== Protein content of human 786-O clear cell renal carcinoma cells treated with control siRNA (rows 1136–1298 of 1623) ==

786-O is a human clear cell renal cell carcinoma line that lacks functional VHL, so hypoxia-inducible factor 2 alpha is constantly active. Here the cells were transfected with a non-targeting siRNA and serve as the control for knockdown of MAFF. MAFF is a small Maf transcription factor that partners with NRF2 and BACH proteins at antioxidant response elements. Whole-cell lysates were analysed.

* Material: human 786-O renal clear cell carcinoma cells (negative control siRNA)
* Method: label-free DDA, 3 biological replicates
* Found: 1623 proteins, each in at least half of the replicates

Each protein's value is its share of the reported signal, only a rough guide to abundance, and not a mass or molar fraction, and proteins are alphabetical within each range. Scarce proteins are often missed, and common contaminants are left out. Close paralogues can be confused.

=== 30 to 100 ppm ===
* AASDHPPT, L-aminoadipate-semialdehyde dehydrogenase-phosphopantetheinyl transferase
* ACTR1B, Beta-centractin
* ADK, Adenosine kinase
* AGPS, Alkyldihydroxyacetonephosphate synthase, peroxisomal
* AIP, Aryl hydrocarbon receptor interacting protein
* AK4, Adenylate kinase 4, mitochondrial
* AK4P3, Adenylate kinase 4, mitochondrial
* ALDH9A1, 4-trimethylaminobutyraldehyde dehydrogenase
* AMPD2, AMP deaminase
* ANKFY1, Rabankyrin-5
* ARF4, ADP-ribosylation factor 4
* ARF5, ADP-ribosylation factor 5
* ARL3, ADP-ribosylation factor-like protein 3
* ARL6IP5, PRA1 family protein 3
* ATP1B1, Sodium/potassium-transporting ATPase subunit beta
* ATP2A1, Sarcoplasmic/endoplasmic reticulum calcium ATPase 1
* BLVRB, Biliverdin reductase B
* BOP1, Ribosome biogenesis protein BOP1
* BUB3, Mitotic checkpoint protein BUB3
* CAPNS2, Calpain small subunit 2
* CCAR2, Cell cycle and apoptosis regulator protein 2
* CDC5L, Cell division cycle 5-like protein
* CDK5RAP3, CDK5 regulatory subunit-associated protein 3
* CLTA, Clathrin light chain
* CPD, Carboxypeptidase D
* CTBP1, C-terminal binding protein 1
* CYFIP1, Cytoplasmic FMR1-interacting protein 1
* DCTN1, Dynactin subunit 1
* DHX30, ATP-dependent RNA helicase DHX30
* DRAP1, DR1 associated protein 1
* DUSP3, Dual specificity protein phosphatase 3
* ECI1, Enoyl-CoA delta isomerase 1, mitochondrial
* EDC4, Enhancer of mRNA-decapping protein 4
* EIF2S1, Eukaryotic translation initiation factor 2 subunit 1
* EIF3H, Eukaryotic translation initiation factor 3 subunit H
* EMC1, ER membrane protein complex subunit 1
* ERAP1, Endoplasmic reticulum aminopeptidase 1
* F8VP03, DUF3456 domain-containing protein
* FAM114A1, Protein NOXP20
* FAM98A, Family with sequence similarity 98 member A
* FKBP8, Peptidyl-prolyl cis-trans isomerase FKBP8
* GGT3P, Putative glutathione hydrolase 3 proenzyme
* GNA11, Guanine nucleotide-binding protein subunit alpha-11
* GNB1, Guanine nucleotide-binding protein G(I)/G(S)/G(T) subunit beta-1
* GPD2, Glycerol-3-phosphate dehydrogenase, mitochondrial
* GPX1, Glutathione peroxidase 1
* GRWD1, Glutamate-rich WD repeat-containing protein 1
* GSN, Gelsolin
* GSS, Glutathione synthetase
* GSTK1, Glutathione S-transferase kappa 1
* H0YA22, coproporphyrinogen oxidase
* H3BN59, RNA helicase
* HIBADH, 3-hydroxyisobutyrate dehydrogenase, mitochondrial
* HNRNPH2, Heterogeneous nuclear ribonucleoprotein H2
* HSDL2, Hydroxysteroid dehydrogenase-like protein 2
* IDI1, Isopentenyl-diphosphate Delta-isomerase 1
* IGBP1, Immunoglobulin-binding protein 1
* IMPA1, Inositol monophosphatase 1
* IMPDH1, Inosine-5'-monophosphate dehydrogenase 1
* KLC1, Kinesin light chain
* KPNA3, Importin subunit alpha-4
* L3HYPDH, Trans-3-hydroxy-L-proline dehydratase
* LAMTOR1, Ragulator complex protein LAMTOR1
* LPCAT1, Lysophosphatidylcholine acyltransferase 1
* LYPLA1, Acyl-protein thioesterase 1
* ME2, Malic enzyme
* MGLL, Monoglyceride lipase
* MRPL10, Large ribosomal subunit protein uL10m
* MRPL23, Large ribosomal subunit protein uL23m
* MRPS23, Small ribosomal subunit protein mS23
* MRPS27, Mitochondrial ribosomal protein S27
* MTCH2, Mitochondrial carrier 2
* MTHFD2, methenyltetrahydrofolate cyclohydrolase
* MTREX, Exosome RNA helicase MTR4
* MYBBP1A, Myb-binding protein 1A
* NDUFA9, NADH dehydrogenase [ubiquinone] 1 alpha subcomplex subunit 9, mitochondrial
* NHERF1, Na(+)/H(+) exchange regulatory cofactor NHE-RF1
* NNT, NAD(P) transhydrogenase, mitochondrial
* NPC1, NPC intracellular cholesterol transporter 1
* NRBP1, Nuclear receptor-binding protein
* NT5DC1, 5'-nucleotidase domain-containing protein 1
* P4HA1, Prolyl 4-hydroxylase subunit alpha-1
* PBDC1, Protein PBDC1
* PDE12, Phosphodiesterase 12
* PGRMC2, Membrane-associated progesterone receptor component 2
* PITRM1, Presequence protease, mitochondrial
* PLS1, Plastin-1
* PLXNB2, Plexin-B2
* PML, Protein PML
* PPP1CB, Serine/threonine-protein phosphatase PP1-beta catalytic subunit
* PPP1R12A, Protein phosphatase 1 regulatory subunit 12A
* PPP2R1B, Serine/threonine-protein phosphatase 2A 65 kDa regulatory subunit A beta isoform
* PRPF40A, Pre-mRNA-processing factor 40 homolog A
* PRRC1, Protein PRRC1
* PSAT1, Phosphoserine aminotransferase
* PSMF1, Proteasome inhibitor PI31 subunit
* PTPN1, Tyrosine-protein phosphatase non-receptor type 1
* RAB11B, Ras-related protein Rab-11B
* RANBP2, E3 SUMO-protein ligase RanBP2
* RBPMS, HCG2043421, isoform CRA_c
* REXO2, RNA exonuclease 2
* RFC2, Replication factor C subunit 2
* RHEB, GTP-binding protein Rheb
* RPS21, 40S ribosomal protein S21
* SARNP, SAP domain-containing ribonucleoprotein
* SARS1, serine--tRNA ligase
* SEC24C, SEC24 homolog C, COPII coat complex component
* SH3BGRL, Adapter SH3BGRL
* SLC25A10, Mitochondrial dicarboxylate carrier
* SMAD9, Mothers against decapentaplegic homolog 9
* SPCS3, Signal peptidase complex subunit 3
* SPR, Sepiapterin reductase
* SRI, Sorcin
* SRP54, Signal recognition particle subunit SRP54
* SRSF5, Serine/arginine-rich splicing factor 5
* STAM, Signal transducing adapter molecule 1
* STK26, non-specific serine/threonine protein kinase
* TCERG1, Transcription elongation regulator 1
* TGFBI, Transforming growth factor-beta-induced protein ig-h3
* TMED5, Transmembrane emp24 domain-containing protein 5
* TMED9, Transmembrane emp24 domain-containing protein 9
* TOMM34, Mitochondrial import receptor subunit TOM34
* TPD52, Tumor protein D52
* TRA2A, Transformer-2 protein homolog alpha
* TUBA1A, Tubulin alpha-1A chain
* UBA3, NEDD8-activating enzyme E1 catalytic subunit
* UNC45A, Unc-45 myosin chaperone A
* USP9X, ubiquitinyl hydrolase 1
* VAMP3, Vesicle-associated membrane protein 3
* VCAM1, Vascular cell adhesion protein 1

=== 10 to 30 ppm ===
* #CONTAM#ENSEMBL:ENSBTAP00000032840, (Bos taurus) similar to apolipoprotein B, partial
* ABCD3, ATP-binding cassette sub-family D member 3
* ACIN1, Apoptotic chromatin condensation inducer in the nucleus
* ADD1, Alpha-adducin
* CAP2, Adenylyl cyclase-associated protein 2
* FAH, Fumarylacetoacetase
* FKBP3, Peptidyl-prolyl cis-trans isomerase FKBP3
* GALK1, Galactokinase
* GGT2P, Inactive glutathione hydrolase 2
* GNA14, Guanine nucleotide-binding protein subunit alpha-14
* GNL3, Guanine nucleotide-binding protein-like 3
* HSPA12A, Heat shock protein family A (Hsp70) member 12A
* KRAS, GTPase KRas
* KRT19, Keratin, type I cytoskeletal 19
* MPST, 3-mercaptopyruvate sulfurtransferase
* MRE11, Double-strand break repair protein
* NAT10, RNA cytidine acetyltransferase
* NCAPH, Condensin complex subunit 2
* NUMA1, Nuclear mitotic apparatus protein 1
* PAPOLA, Poly(A) polymerase
* PDXDC1, Pyridoxal-dependent decarboxylase domain-containing protein 1
* POLDIP2, Polymerase delta-interacting protein 2
* PPP1CA, Serine/threonine-protein phosphatase PP1-alpha catalytic subunit
* PRKCA, Protein kinase C alpha type
* RFC5, Replication factor C subunit 5
* RO60, RNA-binding protein RO60
* SDHB, Succinate dehydrogenase [ubiquinone] iron-sulfur subunit, mitochondrial
* SKIC8, Superkiller complex protein 8
* SLC25A24, Mitochondrial adenyl nucleotide antiporter SLC25A24
* SNX9, Sorting nexin-9
* SPC24, Kinetochore protein Spc24
* TIMM44, Mitochondrial import inner membrane translocase subunit TIM44
* UBR4, E3 ubiquitin-protein ligase UBR4